Rhoh (Rho-related GTP-binding protein RhoH) in Mus musculus

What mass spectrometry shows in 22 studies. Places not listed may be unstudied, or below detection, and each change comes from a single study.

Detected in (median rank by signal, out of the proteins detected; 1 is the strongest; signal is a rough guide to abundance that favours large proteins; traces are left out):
- induced regulatory T cells	rank 780 of 3800 (1 study)
- naive CD4+ T cells	rank 1200 of 4200 (2 studies, 1000 to 1500)
- CD8+ T cells	rank 2700 of 7000 (6 studies, 1800 to 4300)
- thymus	rank 3200 of 8000 (1 study)
- activated CD4+ T cells	rank 2800 of 4600 (2 studies, 2400 to 3200)
- cytotoxic T cells	rank 3800 of 6600 (1 study)
- CD4+ T cells	rank 4100 of 7400 (3 studies, 3900 to 4600)
- T cells	rank 3400 of 5100 (2 studies, 2700 to 4200)
- spleen	rank 5000 of 8300 (1 study)
- lymph node T cells	rank 4800 of 7000 (1 study)

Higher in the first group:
- TLR9 ligand added vs none, in wild-type B cells stimulated with anti-IgM and anti-CD40, in splenic CD23+ B cells from mice, purified and stimulated in vitro: 2.6× (n=4)
- TLR9 ligand added vs none, in Rock1 knockout B cells stimulated with anti-IgM and anti-CD40, in splenic CD23+ B cells from mice, purified and stimulated in vitro: 2.3× (n=4)
- DSS colitis day 80 vs healthy, in decellularized extracellular matrix of colon from mice: 2.1× (n=5)

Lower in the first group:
- anti-CD40 + IL-4 (40 h) vs naive, in B cells purified from lymph nodes of adult C57BL/6 mice: 3.5× (n=3)
- anti-IgM (40 h) vs naive, in B cells purified from lymph nodes of adult C57BL/6 mice: 3× (n=3)
- anti-IgM + anti-CD40 (40 h) vs naive, in B cells purified from lymph nodes of adult C57BL/6 mice: 5.9× (n=3)
- anti-IgM + anti-CD40 + IL-4 (40 h) vs naive, in B cells purified from lymph nodes of adult C57BL/6 mice: 7.6× (n=3)
- anti-IgM + IL-4 (40 h) vs naive, in B cells purified from lymph nodes of adult C57BL/6 mice: 5.1× (n=3)
- CD3/CD28 activation for 24 h vs non-stimulated, empty vector, in primary CD4+ T cells from mice transduced with an empty vector: 1.7× (n=4)
- CD3/CD28 activation for 48 h vs non-stimulated, empty vector, in primary CD4+ T cells from mice transduced with an empty vector: 2.1× (n=4)
- Dot1l knockout vs wild type, in mouse CD8 T cells activated and expanded in culture for 8 days: 2.2× (n=4)
- CD3/CD28 stimulation for 48 h vs not stimulated, Foxk1 knockout, in CD8+ T cells from wild-type mice: 5.8× (n=4)

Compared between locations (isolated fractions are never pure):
- TIS vs parental cell lysate, in Mus musculus T-cell blasts: 12× higher (n=3)
- exosomes vs parental cell lysate, in Mus musculus T-cell blasts: 25× higher (n=3)
- TIS vs parental cell lysate, in Mus musculus T-cell blasts: 15× higher (n=3)
- exosomes vs parental cell lysate, in Mus musculus T-cell blasts: 8.7× higher (n=3)